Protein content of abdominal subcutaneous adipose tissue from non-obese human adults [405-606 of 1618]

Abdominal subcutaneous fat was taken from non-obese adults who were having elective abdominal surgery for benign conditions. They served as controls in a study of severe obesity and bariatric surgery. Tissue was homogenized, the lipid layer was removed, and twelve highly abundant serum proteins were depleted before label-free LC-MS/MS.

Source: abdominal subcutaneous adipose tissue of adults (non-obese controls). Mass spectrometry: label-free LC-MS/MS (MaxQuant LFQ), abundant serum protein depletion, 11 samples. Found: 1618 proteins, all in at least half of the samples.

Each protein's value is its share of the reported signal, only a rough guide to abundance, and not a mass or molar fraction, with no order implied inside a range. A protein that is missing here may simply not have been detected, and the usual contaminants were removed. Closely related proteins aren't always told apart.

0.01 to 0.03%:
ABHD5 (1-acylglycerol-3-phosphate O-acyltransferase ABHD5); ACACB (Acetyl-CoA carboxylase 2); ACADS (Short-chain specific acyl-CoA dehydrogenase, mitochondrial); ACADVL (Very long-chain specific acyl-CoA dehydrogenase, mitochondrial); ACTR3 (Actin-related protein 3); AFM (Afamin); AGT (Angiotensinogen); AHNAK2 (Protein AHNAK2); AIFM1 (Apoptosis-inducing factor 1, mitochondrial); ANK1 (Ankyrin-1); ANP32A (Acidic leucine-rich nuclear phosphoprotein 32 family member A); ANXA11 (Annexin A11); APOD (Apolipoprotein D); ARF1/ARF3 (ADP-ribosylation factor 1); ARHGAP1 (Rho GTPase-activating protein 1); ARL6IP5 (PRA1 family protein 3); ASS1 (Argininosuccinate synthase); ATL3 (Atlastin-3); ATP2B4 (Plasma membrane calcium-transporting ATPase 4); ATP5F1D (ATP synthase F(1) complex subunit delta, mitochondrial); ATP5PF (ATP synthase peripheral stalk subunit F6, mitochondrial); B2M (Beta-2-microglobulin); BGN (Biglycan); CD163 (Scavenger receptor cysteine-rich type 1 protein M130); CD44 (CD44 antigen); CD59 (CD59 glycoprotein); CD81 (CD81 antigen).
CDC42 (Cell division control protein 42 homolog); CDH13 (Cadherin-13); CFL2 (Cofilin-2); CMPK1 (UMP-CMP kinase); CNDP2 (Cytosolic non-specific dipeptidase); COL18A1 (Collagen alpha-1(XVIII) chain); COL6A2 (Collagen alpha-2(VI) chain); COX5A (Cytochrome c oxidase subunit 5A, mitochondrial); CPNE3 (Copine-3); CRIP1 (Cysteine-rich protein 1); CRIP2 (Cysteine-rich protein 2); CRK (Adapter molecule crk); CSTB (Cystatin-B); DBNL (Drebrin-like protein); DCTN2 (Dynactin subunit 2); DCXR (L-xylulose reductase); DDB1 (DNA damage-binding protein 1); DLST (Dihydrolipoyllysine-residue succinyltransferase component of 2-oxoglutarate dehydrogenase complex, mitochondrial); DPYSL3 (Dihydropyrimidinase-related protein 3); DYNC1H1 (Cytoplasmic dynein 1 heavy chain 1); ECHDC3 (Enoyl-CoA hydratase domain-containing protein 3, mitochondrial); EEF1B2 (Elongation factor 1-beta); EIF4A1 (Eukaryotic initiation factor 4A-I); EPHX1 (Epoxide hydrolase 1); ERP44 (Endoplasmic reticulum resident protein 44); FBLN5 (Fibulin-5); FH (Fumarate hydratase, mitochondrial).
FLNB (Filamin-B); G6PD (Glucose-6-phosphate 1-dehydrogenase); GDI1 (Rab GDP dissociation inhibitor alpha); GLOD4 (Glyoxalase domain-containing protein 4); GLRX (Glutaredoxin-1); GLUL (Glutamine synthetase); GNAI1 (Guanine nucleotide-binding protein G(i) subunit alpha-1); GNAS (Guanine nucleotide-binding protein G(s) subunit alpha isoforms short); GNB2 (Guanine nucleotide-binding protein G(I)/G(S)/G(T) subunit beta-2); GNG2 (Guanine nucleotide-binding protein G(I)/G(S)/G(O) subunit gamma-2); GOT1 (Aspartate aminotransferase, cytoplasmic); GSTM1 (Glutathione S-transferase Mu 1); GSTM2 (Glutathione S-transferase Mu 2); H3-3A (Histone H3.3); HAGH (Hydroxyacylglutathione hydrolase, mitochondrial); HINT2 (Adenosine 5'-monophosphoramidase HINT2); HLA-A (HLA class I histocompatibility antigen, A alpha chain); HNMT (Histamine N-methyltransferase); HNRNPA3 (Heterogeneous nuclear ribonucleoprotein A3); HNRNPC/HNRNPCL4/HNRNPCL1/… (Heterogeneous nuclear ribonucleoproteins C1/C2); HNRNPH1 (Heterogeneous nuclear ribonucleoprotein H); HNRNPL (Heterogeneous nuclear ribonucleoprotein L); HNRNPU (Heterogeneous nuclear ribonucleoprotein U); HSPA12A (Heat shock 70 kDa protein 12A); HSPA4 (Heat shock 70 kDa protein 4); ILK (Scaffold protein ILK); ISOC1 (Isochorismatase domain-containing protein 1).
ITGA1 (Integrin alpha-1); LRG1 (Leucine-rich alpha-2-glycoprotein); LRPPRC (Leucine-rich PPR motif-containing protein, mitochondrial); MAPK1 (Mitogen-activated protein kinase 1); MGST1 (Microsomal glutathione S-transferase 1); MT1X (Metallothionein-1X); MTHFD1 (C-1-tetrahydrofolate synthase, cytoplasmic); MYL9 (Myosin regulatory light polypeptide 9); NAPA (Alpha-soluble NSF attachment protein); NIPSNAP3A (Protein NipSnap homolog 3A); NQO1 (NAD(P)H dehydrogenase [quinone] 1); NQO2 (Ribosyldihydronicotinamide dehydrogenase [quinone]); OXCT1 (Succinyl-CoA:3-ketoacid coenzyme A transferase 1, mitochondrial); PA2G4 (Proliferation-associated protein 2G4); PAFAH1B2 (Platelet-activating factor acetylhydrolase IB subunit alpha2); PARVA (Alpha-parvin); PDCD6IP (Programmed cell death 6-interacting protein); PDHB (Pyruvate dehydrogenase E1 component subunit beta, mitochondrial); PDLIM1 (PDZ and LIM domain protein 1); PEPD (Xaa-Pro dipeptidase); PGLS (6-phosphogluconolactonase); PGLYRP2 (N-acetylmuramoyl-L-alanine amidase); PGRMC2 (Membrane-associated progesterone receptor component 2); PHB1 (Prohibitin 1); PHPT1 (14 kDa phosphohistidine phosphatase); PLIN3 (Perilipin-3); PON1 (Serum paraoxonase/arylesterase 1).
PPP2CB (Serine/threonine-protein phosphatase 2A catalytic subunit beta isoform); PRXL2A (Peroxiredoxin-like 2A); PSMB1 (Proteasome subunit beta type-1); PSMB2 (Proteasome subunit beta type-2); PSMB3 (Proteasome subunit beta type-3); PSMB5 (Proteasome subunit beta type-5); PSMB7 (Proteasome subunit beta type-7); PSMD2 (26S proteasome non-ATPase regulatory subunit 2); PTGES3 (Prostaglandin E synthase 3); PTMA (Prothymosin alpha); PTMS (Parathymosin); RAB2A (Ras-related protein Rab-2A); RCN1 (Reticulocalbin-1); RNPEP (Aminopeptidase B); RPLP0/RPLP0P6 (Large ribosomal subunit protein uL10); RPLP1 (Large ribosomal subunit protein P1); RPS12 (Small ribosomal subunit protein eS12); RRAS (Ras-related protein R-Ras); RSU1 (Ras suppressor protein 1); RTN3 (Reticulon-3); SAR1A (Small COPII coat GTPase SAR1A); SEPTIN2 (Septin-2); SERPINA1 (Alpha-1-antitrypsin); SERPINA6 (Corticosteroid-binding globulin); SERPINC1 (Antithrombin-III); SERPINF1 (Pigment epithelium-derived factor); SET (Protein SET).
SH3BGRL (Adapter SH3BGRL); SNX3 (Sorting nexin-3); SPARC (SPARC); SRI (Sorcin); STOM (Stomatin); SUCLG2 (Succinate--CoA ligase [GDP-forming] subunit beta, mitochondrial); SYNCRIP (Heterogeneous nuclear ribonucleoprotein Q); TBCA (Tubulin-specific chaperone A); TMSB10 (Thymosin beta-10); TNKS1BP1 (182 kDa tankyrase-1-binding protein); TNXB (Tenascin-X); TPPP3 (Tubulin polymerization-promoting protein family member 3); TSN (Translin); TUBB6 (Tubulin beta-6 chain); TUBB8 (Tubulin beta-8 chain); TYMP (Thymidine phosphorylase); UBA52/RPS27A/UBB/… (Ubiquitin-ribosomal protein eL40 fusion protein); UBE2N/UBE2NL (Ubiquitin-conjugating enzyme E2 N); UBE2V1 (Ubiquitin-conjugating enzyme E2 variant 1); UQCRC2 (Cytochrome b-c1 complex subunit 2, mitochondrial); USP5 (Ubiquitin carboxyl-terminal hydrolase 5); VTN (Vitronectin); WARS1 (Tryptophan--tRNA ligase, cytoplasmic); YWHAH (14-3-3 protein eta).

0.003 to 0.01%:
ABI3BP (Target of Nesh-SH3); ACAT2 (Acetyl-CoA acetyltransferase, cytosolic); ACSS2 (Acetyl-coenzyme A synthetase, cytoplasmic); ALDH3A2 (Aldehyde dehydrogenase family 3 member A2); AP2B1 (AP-2 complex subunit beta); C1S (Complement C1s subcomponent); CACYBP (Calcyclin-binding protein); CAND1 (Cullin-associated NEDD8-dissociated protein 1); CDC37 (Hsp90 co-chaperone Cdc37); COTL1 (Coactosin-like protein); CYC1 (Cytochrome c1, heme protein, mitochondrial); CZIB (CXXC motif containing zinc binding protein); EHD4 (EH domain-containing protein 4).
ERAP1 (Endoplasmic reticulum aminopeptidase 1); ERP29 (Endoplasmic reticulum resident protein 29); GNG12 (Guanine nucleotide-binding protein G(I)/G(S)/G(O) subunit gamma-12); HEBP1 (Heme-binding protein 1); LIMS1 (LIM and senescent cell antigen-like-containing domain protein 1); MTAP (S-methyl-5'-thioadenosine phosphorylase); NSFL1C (NSFL1 cofactor p47); OTUB1 (Ubiquitin thioesterase OTUB1); PALMD (Palmdelphin); PCYT2 (Ethanolamine-phosphate cytidylyltransferase); PDHA1 (Pyruvate dehydrogenase E1 component subunit alpha, somatic form, mitochondrial); PML (Protein PML); POR (NADPH--cytochrome P450 reductase).
PSMD1 (26S proteasome non-ATPase regulatory subunit 1); PSME2 (Proteasome activator complex subunit 2); PYGB (Glycogen phosphorylase, brain form); RAB7A (Ras-related protein Rab-7a); RAD23A (UV excision repair protein RAD23 homolog A); RBP7 (Retinoid-binding protein 7); SCP2 (Sterol carrier protein 2); SDHB (Succinate dehydrogenase [ubiquinone] iron-sulfur subunit, mitochondrial); SLC25A3 (Solute carrier family 25 member 3); SPR (Sepiapterin reductase); SSB (Lupus La protein); TRARG1 (Trafficking regulator of GLUT4 1); TUFM (Elongation factor Tu, mitochondrial).
TXNL1 (Thioredoxin-like protein 1); VDAC2 (Non-selective voltage-gated ion channel VDAC2); VPS35 (Vacuolar protein sorting-associated protein 35); ZYX (Zyxin).